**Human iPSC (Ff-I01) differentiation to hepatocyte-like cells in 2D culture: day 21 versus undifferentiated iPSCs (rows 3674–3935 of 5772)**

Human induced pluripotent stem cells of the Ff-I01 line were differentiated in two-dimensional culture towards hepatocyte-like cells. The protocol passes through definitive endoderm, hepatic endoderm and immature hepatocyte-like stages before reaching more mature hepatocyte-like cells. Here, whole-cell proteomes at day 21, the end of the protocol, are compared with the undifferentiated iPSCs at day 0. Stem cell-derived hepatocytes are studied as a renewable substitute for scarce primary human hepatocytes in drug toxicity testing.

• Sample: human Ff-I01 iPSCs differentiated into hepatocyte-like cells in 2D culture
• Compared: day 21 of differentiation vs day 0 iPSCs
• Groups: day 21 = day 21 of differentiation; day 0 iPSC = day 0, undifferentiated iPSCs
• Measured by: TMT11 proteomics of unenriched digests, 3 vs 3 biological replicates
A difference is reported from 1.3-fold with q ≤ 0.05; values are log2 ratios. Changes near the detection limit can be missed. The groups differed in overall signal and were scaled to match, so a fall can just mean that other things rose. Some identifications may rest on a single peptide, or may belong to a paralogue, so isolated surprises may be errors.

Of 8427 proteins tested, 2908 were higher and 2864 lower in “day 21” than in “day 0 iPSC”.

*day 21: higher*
• Neogenin (NEO1) [Q92859]	+1.4
• Armadillo-like helical domain-containing protein 3 (ARMH3) [Q5T2E6]	+1.4
• Zinc fingers and homeoboxes protein 3 (ZHX3) [H0Y6F5]	+1.4
• Protein DOP1B (DOP1B) [Q9Y3R5]	+1.4
• Cytochrome c oxidase subunit 5A, mitochondrial (COX5A) [P20674]	+1.4
• Proto-oncogene tyrosine-protein kinase Src (SRC) [P12931]	+1.4
• Transmembrane protein 126A (TMEM126A) [Q9H061]	+1.4
• Beta-1,3-galactosyltransferase 6 (B3GALT6) [Q96L58]	+1.4
• Cytochrome c oxidase subunit 6C (COX6C) [P09669]	+1.4
• Selenocysteine insertion sequence-binding protein 2-like (SECISBP2L) [Q93073]	+1.4
• EF-hand calcium-binding domain-containing protein 14 (EFCAB14) [O75071]	+1.4
• NADH dehydrogenase [ubiquinone] iron-sulfur protein 6, mitochondrial (NDUFS6) [O75380]	+1.4
• GPI-anchor transamidase component PIGT (PIGT) [Q969N2]	+1.4
• Glycosaminoglycan xylosylkinase (FAM20B) [O75063]	+1.4
• Mitochondrial import receptor subunit TOM7 homolog (TOMM7) [Q9P0U1]	+1.4
• E3 ubiquitin-protein ligase RNF213 (RNF213) [Q63HN8]	+1.4
• Ribokinase (RBKS) [Q9H477]	+1.4
• Fatty acid-binding protein 5 (FABP5) [Q01469]	+1.4
• Uncharacterized protein C6orf203 (C6orf203) [J3KQ88]	+1.4
• Reticulophagy regulator 2 (RETREG2) [Q8NC44]	+1.3
• Apoptotic protease-activating factor 1 (APAF1) [O14727]	+1.3
• Syntaxin-18 (STX18) [D6RF48]	+1.3
• Kinesin-like protein KIF16B (KIF16B) [Q96L93]	+1.3
• Calsyntenin-3 (CLSTN3) [Q9BQT9]	+1.3
• Large ribosomal subunit protein eL37 (RPL37) [P61927]	+1.3
• Epithelial discoidin domain-containing receptor 1 (DDR1) [Q08345]	+1.3
• Coatomer subunit epsilon (COPE) [O14579]	+1.3
• Rab11 family-interacting protein 4 (RAB11FIP4) [Q86YS3]	+1.3
• WAP four-disulfide core domain protein 2 (WFDC2) [Q14508]	+1.3
• Prolow-density lipoprotein receptor-related protein 1 (LRP1) [Q07954]	+1.3
• Equilibrative nucleoside transporter 2 (SLC29A2) [Q14542]	+1.3
• Citrate synthase (CS) [B4DJV2]	+1.3
• Actin-related protein 2/3 complex subunit 1B (ARPC1B) [O15143]	+1.3
• Na(+)/H(+) exchange regulatory cofactor NHE-RF1 (NHERF1) [O14745]	+1.3
• Putative divalent cation/proton antiporter TMEM165 (TMEM165) [Q9HC07]	+1.3
• SWI/SNF-related matrix-associated actin-dependent regulator of chromatin subfamily A member 2 (SMARCA2) [P51531]	+1.3
• Protein GOLM2 (GOLM2) [Q6P4E1]	+1.3
• Neudesin (NENF) [Q9UMX5]	+1.3
• Protein C1orf43 (C1orf43) [Q9BWL3]	+1.3
• Acyl-CoA dehydrogenase family member 10 (ACAD10) [Q6JQN1]	+1.3
• Coiled-coil domain-containing protein 167 (CCDC167) [Q5T7F6]	+1.3
• Conserved oligomeric Golgi complex subunit 3 (COG3) [Q96JB2]	+1.3
• Pannexin-1 (PANX1) [Q96RD7]	+1.3
• Protein FAM3A (FAM3A) [P98173]	+1.3
• AP-1 complex subunit gamma-like 2 (AP1G2) [O75843]	+1.3
• Tafazzin (TAZ) [Q96F92]	+1.3
• CMP-N-acetylneuraminate-poly-alpha-2,8-sialyltransferase (ST8SIA4) [Q92187]	+1.3
• Sphingomyelin phosphodiesterase 2 (SMPD2) [O60906]	+1.3
• Solute carrier family 12 member 9 (SLC12A9) [Q9BXP2]	+1.3
• Esterase OVCA2 (OVCA2) [Q8WZ82]	+1.3
• E3 ubiquitin-protein ligase RNF149 (RNF149) [F8WCD0]	+1.3
• Synapse-associated protein 1 (SYAP1) [Q96A49]	+1.3
• Dihydrolipoyllysine-residue succinyltransferase component of 2-oxoglutarate dehydrogenase complex, mitochondrial (DLST) [P36957]	+1.3
• Vesicle transport protein SEC20 (BNIP1) [Q12981]	+1.3
• Vacuolar ATPase assembly protein VMA22 (VMA22) [Q96NT0]	+1.3
• Spectrin alpha chain, non-erythrocytic 1 (SPTAN1) [Q13813]	+1.3
• Collagen alpha-1(VI) chain (COL6A1) [P12109]	+1.3
• Methionine-R-sulfoxide reductase B2, mitochondrial (MSRB2) [Q9Y3D2]	+1.3
• Selenoprotein F (SELENOF) [O60613]	+1.3
• Protein lin-7 homolog A (LIN7A) [O14910]	+1.3
• 3-hydroxyisobutyrate dehydrogenase, mitochondrial (HIBADH) [P31937]	+1.3
• Ubiquitin-conjugating enzyme E2 J2 (UBE2J2) [B1AMF0]	+1.3
• Ras-related GTP-binding protein C (RRAGC) [Q9HB90]	+1.3
• Disco-interacting protein 2 homolog C (DIP2C) [Q9Y2E4]	+1.3
• Mitochondrial 2-oxoglutarate/malate carrier protein (SLC25A11) [I3L1P8]	+1.3
• Excitatory amino acid transporter 3 (SLC1A1) [P43005]	+1.3
• Protease-associated domain-containing protein 1 (PRADC1) [Q9BSG0]	+1.3
• WD repeat-containing protein 20 (WDR20) [Q8TBZ3]	+1.3
• Mitogen-activated protein kinase 1 (MAPK1) [P28482]	+1.3
• Molybdenum cofactor biosynthesis protein 1 (MOCS1) [Q9NZB8]	+1.3
• SPARC (SPARC) [P09486]	+1.3
• Testin (TES) [Q9UGI8]	+1.3
• Rhomboid-related protein 4 (RHBDD1) [B9A054]	+1.3
• Epithelial splicing regulatory protein 2 (ESRP2) [Q9H6T0]	+1.3
• Diphosphomevalonate decarboxylase (MVD) [P53602]	+1.3
• Dihydrolipoyl dehydrogenase, mitochondrial (DLD) [P09622]	+1.3
• Probable glutamate--tRNA ligase, mitochondrial (EARS2) [H3BTB7]	+1.3
• Semaphorin-3E (SEMA3E) [O15041]	+1.3
• Osteoclast-stimulating factor 1 (OSTF1) [Q92882]	+1.3
• Glucose-induced degradation protein 4 homolog (GID4) [K7ELH7]	+1.3
• Glutathione S-transferase omega-1 (GSTO1) [P78417]	+1.3
• Ras-related protein Rab-24 (RAB24) [Q969Q5]	+1.3
• Osteopetrosis-associated transmembrane protein 1 (OSTM1) [Q86WC4]	+1.3
• Large ribosomal subunit protein mL55 (MRPL55) [Q7Z7F7]	+1.3
• Septin-7 (SEPTIN7) [Q16181]	+1.3
• Conserved oligomeric Golgi complex subunit 4 (COG4) [J3KNI1]	+1.3
• Receptor-type tyrosine-protein phosphatase eta (PTPRJ) [Q12913]	+1.3
• Protein wntless homolog (WLS) [F5H4K0]	+1.3
• Rho family-interacting cell polarization regulator 1 (RIPOR1) [Q6ZS17]	+1.3
• Putative ribosome-binding factor A, mitochondrial (RBFA) [Q8N0V3]	+1.3
• Mitochondrial import inner membrane translocase subunit Tim29 (TIMM29) [Q9BSF4]	+1.3
• La-related protein 4 (LARP4) [Q71RC2]	+1.3
• Small ribosomal subunit protein uS12m (MRPS12) [O15235]	+1.3
• Synaptojanin-2-binding protein (SYNJ2BP) [P57105]	+1.3
• Twinfilin-1 (TWF1) [Q12792]	+1.3
• Membrane cofactor protein (CD46) [P15529]	+1.3
• Coatomer subunit delta (ARCN1) [P48444]	+1.3
• Pyruvate dehydrogenase E1 component subunit beta, mitochondrial (PDHB) [P11177]	+1.3
• Kinesin-like protein KIF1C (KIF1C) [O43896]	+1.3
• NADH dehydrogenase [ubiquinone] 1 beta subcomplex subunit 8, mitochondrial (NDUFB8) [O95169]	+1.3
• Calcium release-activated calcium channel protein 1 (ORAI1) [Q96D31]	+1.3
• Rab-like protein 3 (RABL3) [Q5HYI8]	+1.3
• Transmembrane protein 131 (TMEM131) [Q92545]	+1.3
• DNAJB11 [F5GXK8]	+1.3
• Actin-related protein 2/3 complex subunit 3 (ARPC3) [O15145]	+1.3
• Sestrin-2 (SESN2) [P58004]	+1.3
• Phosphatidylinositol 4-kinase alpha (PI4KA) [J3KN10]	+1.3
• Small ribosomal subunit protein bS21m (MRPS21) [P82921]	+1.3
• UPF0449 protein C19orf25 (C19orf25) [Q9UFG5]	+1.3
• NADH dehydrogenase [ubiquinone] flavoprotein 2, mitochondrial (NDUFV2) [E7EPT4]	+1.3
• Bcl-2 homologous antagonist/killer (BAK1) [Q16611]	+1.3
• Calcineurin B homologous protein 1 (CHP1) [Q99653]	+1.3
• NADH dehydrogenase [ubiquinone] 1 alpha subcomplex subunit 12 (NDUFA12) [Q9UI09]	+1.3
• Heat shock 70 kDa protein 13 (HSPA13) [P48723]	+1.3
• AP-1 complex subunit sigma-1A (AP1S1) [P61966]	+1.3
• ADP-ribosylation factor 6 (ARF6) [P62330]	+1.3
• WD repeat-containing protein 11 (WDR11) [Q9BZH6]	+1.3
• Protein FAM83H (FAM83H) [Q6ZRV2]	+1.3
• Stearoyl-CoA desaturase 5 (SCD5) [Q86SK9]	+1.3
• Cytochrome c oxidase copper chaperone (COX17) [Q14061]	+1.3
• Octanoyl-[acyl-carrier-protein]:protein N-octanoyltransferase LIPT2, mitochondrial (LIPT2) [A6NK58]	+1.3
• F-BAR domain only protein 2 (FCHO2) [Q0JRZ9]	+1.3
• AP-4 complex accessory subunit RUSC1 (RUSC1) [Q9BVN2]	+1.3
• Nucleus accumbens-associated protein 2 (NACC2) [Q96BF6]	+1.3
• Coiled-coil domain-containing protein 22 (CCDC22) [O60826]	+1.3
• Torsin-2A (TOR2A) [Q5JU69]	+1.3
• Protein transport protein Sec31A (SEC31A) [D6REX3]	+1.3
• Transmembrane protein 168 (TMEM168) [Q9H0V1]	+1.3
• Matrix remodeling-associated protein 8 (MXRA8) [Q9BRK3]	+1.3
• DnaJ homolog subfamily C member 13 (DNAJC13) [O75165]	+1.3
• Ankyrin repeat domain-containing protein 46 (ANKRD46) [J3KP26]	+1.3

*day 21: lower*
• Structural maintenance of chromosomes protein 1A (SMC1A) [Q14683]	-1.1
• Guanine nucleotide-binding protein-like 1 (GNL1) [P36915]	-1.1
• Tyrosine-protein phosphatase non-receptor type 12 (PTPN12) [Q05209]	-1.1
• Nuclear nucleic acid-binding protein C1D (C1D) [J3KPZ4]	-1.1
• Zinc finger CCHC domain-containing protein 9 (ZCCHC9) [Q8N567]	-1.1
• Slit homolog 2 protein (SLIT2) [O94813]	-1.1
• ATP-dependent RNA helicase DDX50 (DDX50) [Q9BQ39]	-1.1
• Phosphatidylinositol transfer protein alpha isoform (PITPNA) [Q00169]	-1.1
• E3 ubiquitin-protein ligase RNF34 (RNF34) [H7BYJ1]	-1.1
• Bcl-2-like protein 12 (BCL2L12) [Q9HB09]	-1.1
• Endothelial protein C receptor (PROCR) [Q9UNN8]	-1.1
• Bromodomain-containing protein 3 (BRD3) [Q15059]	-1.1
• Dual specificity protein kinase CLK2 (CLK2) [B1AVT0]	-1.1
• Interferon-inducible double-stranded RNA-dependent protein kinase activator A (PRKRA) [O75569]	-1.1
• Single-stranded DNA-binding protein 3 (SSBP3) [Q9BWW4]	-1.1
• Growth factor receptor-bound protein 10 (GRB10) [Q13322]	-1.1
• Probable rRNA-processing protein EBP2 (EBNA1BP2) [H7C2Q8]	-1.1
• Hepatoma-derived growth factor-related protein 3 (HDGFL3) [Q9Y3E1]	-1.1
• ETS domain-containing transcription factor ERF (ERF) [P50548]	-1.1
• Microtubule-associated protein 1S (MAP1S) [Q66K74]	-1.1
• MYND-type zinc finger-containing chromatin reader ZMYND8 (ZMYND8) [Q9ULU4]	-1.1
• Zinc finger CCCH domain-containing protein 13 (ZC3H13) [Q5T200]	-1.1
• Prenylcysteine oxidase 1-like (PCYOX1L) [Q8NBM8]	-1.1
• Dual specificity mitogen-activated protein kinase kinase 7 (MAP2K7) [O14733]	-1.1
• Uncharacterized protein C14orf119 (C14orf119) [Q9NWQ9]	-1.1
• Protein C10 (C12orf57) [Q99622]	-1.1
• Cyclin-dependent kinase 11B (CDK11B) [P21127]	-1.1
• Small ribosomal subunit protein eS17 (RPS17) [P08708]	-1.1
• B-cell lymphoma/leukemia 10 (BCL10) [O95999]	-1.1
• Zinc finger protein 330 (ZNF330) [Q9Y3S2]	-1.1
• Amino-terminal enhancer of split (AES) [K7ELE3]	-1.1
• Leucine carboxyl methyltransferase 1 (LCMT1) [Q9UIC8]	-1.1
• CCR4-NOT transcription complex subunit 7 (CNOT7) [Q9UIV1]	-1.1
• Ubiquitin carboxyl-terminal hydrolase 36 (USP36) [Q9P275]	-1.1
• DNA-directed RNA polymerase II subunit RPB3 (POLR2C) [P19387]	-1.1
• PWWP domain-containing protein MUM1 (MUM1) [J3KNX4]	-1.1
• 1-phosphatidylinositol 4,5-bisphosphate phosphodiesterase gamma-1 (PLCG1) [P19174]	-1.1
• Cullin-1 (CUL1) [Q13616]	-1.1
• Protein angel homolog 2 (ANGEL2) [F5H476]	-1.1
• Breast cancer anti-estrogen resistance protein 1 (BCAR1) [P56945]	-1.1
• Ubiquitin-conjugating enzyme E2 R2 (UBE2R2) [Q712K3]	-1.1
• Retroelement silencing factor 1 (RESF1) [Q9HCM1]	-1.1
• Tyrosine-protein phosphatase non-receptor type 13 (PTPN13) [Q12923]	-1.1
• Mediator of RNA polymerase II transcription subunit 15 (MED15) [Q96RN5]	-1.1
• TBC1 domain family member 1 (TBC1D1) [Q86TI0]	-1.1
• Biorientation of chromosomes in cell division protein 1-like 1 (BOD1L1) [Q8NFC6]	-1.1
• Forkhead box protein K2 (FOXK2) [Q01167]	-1.1
• Zinc finger CCCH domain-containing protein 3 (ZC3H3) [Q8IXZ2]	-1.1
• Peptidyl-prolyl cis-trans isomerase NIMA-interacting 1 (PIN1) [Q13526]	-1.1
• HEAT repeat-containing protein 3 (HEATR3) [Q7Z4Q2]	-1.1
• RNA-binding protein FXR1 (FXR1) [P51114]	-1.1
• Exosome RNA helicase MTR4 (MTREX) [P42285]	-1.1
• Mesoderm induction early response protein 1 (MIER1) [Q8N108]	-1.1
• 26S proteasome non-ATPase regulatory subunit 10 (PSMD10) [O75832]	-1.1
• DNA topoisomerase 3-alpha (TOP3A) [Q13472]	-1.1
• 11-beta-hydroxysteroid dehydrogenase type 2 (HSD11B2) [P80365]	-1.1
• Transaldolase (TALDO1) [P37837]	-1.1
• Tetratricopeptide repeat protein 21B (TTC21B) [Q7Z4L5]	-1.1
• Serine/threonine-protein kinase (PRKD1) [F8WBA3]	-1.1
• RING finger protein unkempt homolog (UNK) [Q9C0B0]	-1.1
• N-terminal Xaa-Pro-Lys N-methyltransferase 1 (NTMT1) [Q9BV86]	-1.1
• Nucleolysin TIA-1 isoform p40 (TIA1) [F8W8I6]	-1.1
• Ubiquitin-associated protein 2-like (UBAP2L) [Q14157]	-1.1
• Charged multivesicular body protein 2a (CHMP2A) [O43633]	-1.1
• Heterogeneous nuclear ribonucleoprotein D-like (HNRNPDL) [O14979]	-1.1
• MRG/MORF4L-binding protein (MRGBP) [Q9NV56]	-1.1
• Ubiquitin carboxyl-terminal hydrolase 5 (USP5) [P45974]	-1.1
• MAGUK p55 subfamily member 7 (MPP7) [Q5T2T1]	-1.1
• Ubiquitin-like-conjugating enzyme ATG3 (ATG3) [Q9NT62]	-1.1
• DNA-directed RNA polymerase III subunit RPC1 (POLR3A) [O14802]	-1.1
• Probable ATP-dependent RNA helicase DDX47 (DDX47) [Q9H0S4]	-1.1
• Heterogeneous nuclear ribonucleoprotein L (HNRNPL) [P14866]	-1.1
• Set1/Ash2 histone methyltransferase complex subunit ASH2 (ASH2L) [Q9UBL3]	-1.1
• Pre-mRNA-splicing factor SPF27 (BCAS2) [O75934]	-1.1
• Cotranscriptional regulator ARB2A (ARB2A) [Q8WUF8]	-1.1
• Xyloside xylosyltransferase 1 (XXYLT1) [Q8NBI6]	-1.1
• DNA dC->dU-editing enzyme APOBEC-3C (APOBEC3C) [Q9NRW3]	-1.1
• Oligoribonuclease, mitochondrial (REXO2) [H0YGR4]	-1.1
• Ubiquitin-like modifier-activating enzyme 1 (UBA1) [P22314]	-1.0
• Casein kinase II subunit alpha' (CSNK2A2) [P19784]	-1.0
• Ribosome biogenesis protein BOP1 (BOP1) [Q14137]	-1.0
• Far upstream element-binding protein 2 (KHSRP) [Q92945]	-1.0
• Protein Jumonji (JARID2) [Q92833]	-1.0
• RanBP2-like and GRIP domain-containing protein 3 (RGPD3) [J3KNE0]	-1.0
• Centrin-2 (CETN2) [P41208]	-1.0
• Nucleoporin Nup37 (NUP37) [Q8NFH4]	-1.0
• U1 small nuclear ribonucleoprotein A (SNRPA) [P09012]	-1.0
• Nucleolar RNA helicase 2 (DDX21) [Q9NR30]	-1.0
• Cell division cycle protein 27 homolog (CDC27) [P30260]	-1.0
• INO80 complex subunit E (INO80E) [J3KNE2]	-1.0
• Methyl-CpG-binding domain protein 3 (MBD3) [O95983]	-1.0
• Proline-rich protein 12 (PRR12) [Q9ULL5]	-1.0
• Gigaxonin (GAN) [Q9H2C0]	-1.0
• Dynein axonemal assembly factor 10 (DNAAF10) [Q96MX6]	-1.0
• E3 ubiquitin-protein ligase RLIM (RLIM) [Q9NVW2]	-1.0
• Tyrosine-protein kinase ABL1 (ABL1) [P00519]	-1.0
• Serine dehydratase-like (SDSL) [Q96GA7]	-1.0
• Methylmalonic aciduria and homocystinuria type D protein, mitochondrial (MMADHC) [F8WEC0]	-1.0
• Transcriptional repressor p66-alpha (GATAD2A) [Q86YP4]	-1.0
• Kinetochore-associated protein NSL1 homolog (NSL1) [Q96IY1]	-1.0
• Inositol 1,4,5-trisphosphate receptor-interacting protein-like 2 (ITPRIPL2) [Q3MIP1]	-1.0
• B1AN89	-1.0
• Negative elongation factor E (NELFE) [P18615]	-1.0
• YEATS domain-containing protein 4 (YEATS4) [O95619]	-1.0
• Formin-binding protein 1 (FNBP1) [Q96RU3]	-1.0
• PITH domain-containing protein 1 (PITHD1) [Q9GZP4]	-1.0
• Intraflagellar transport protein 122 homolog (IFT122) [Q9HBG6]	-1.0
• Eukaryotic translation initiation factor 1A, X-chromosomal (EIF1AX) [P47813]	-1.0
• RNA-binding protein 39 (RBM39) [Q14498]	-1.0
• WD40 repeat-containing protein SMU1 (SMU1) [Q2TAY7]	-1.0
• Integrin alpha-6 (ITGA6) [C9JK10]	-1.0
• Lysine-specific demethylase 4A (KDM4A) [O75164]	-1.0
• G-patch domain and KOW motifs-containing protein (GPKOW) [Q92917]	-1.0
• Cullin-associated NEDD8-dissociated protein 1 (CAND1) [Q86VP6]	-1.0
• General transcription factor 3C polypeptide 1 (GTF3C1) [Q12789]	-1.0
• Mitochondrial genome maintenance exonuclease 1 (MGME1) [Q9BQP7]	-1.0
• Interleukin enhancer-binding factor 3 (ILF3) [Q12906]	-1.0
• UPF0696 protein C11orf68 (C11orf68) [Q9H3H3]	-1.0
• Transcription cofactor vestigial-like protein 4 (VGLL4) [E7EWF5]	-1.0
• Ubiquilin-1 (UBQLN1) [Q9UMX0]	-1.0
• Coiled-coil domain-containing protein 50 (CCDC50) [Q8IVM0]	-1.0
• MAGUK p55 subfamily member 2 (MPP2) [Q14168]	-1.0
• STE20-related kinase adapter protein alpha (STRADA) [J3QS66]	-1.0
• Partitioning defective 3 homolog (PARD3) [Q8TEW0]	-1.0
• Tetraspanin-10 (TSPAN10) [Q9H1Z9]	-1.0
• Splicing factor 3B subunit 2 (SF3B2) [Q13435]	-1.0
• Protein kinase C iota type (PRKCI) [P41743]	-1.0
• Small nuclear ribonucleoprotein G (SNRPG) [P62308]	-1.0
• Methylcytosine dioxygenase TET1 (TET1) [Q8NFU7]	-1.0
• DNA-directed RNA polymerase II subunit RPB4 (POLR2D) [O15514]	-1.0
• Nuclear receptor 2C2-associated protein (NR2C2AP) [Q86WQ0]	-1.0